# Sulfite reductase beta subunit (cys-4) in Neurospora crassa

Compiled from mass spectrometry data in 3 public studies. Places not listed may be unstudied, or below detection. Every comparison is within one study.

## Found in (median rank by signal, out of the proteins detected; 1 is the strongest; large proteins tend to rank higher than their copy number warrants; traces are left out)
- mycelium; rank 23 of 3600 (1 study)
- conidia; rank 30 of 3600 (1 study)
- cultured cells; rank 110 of 3200 (2 studies, 22 to 190)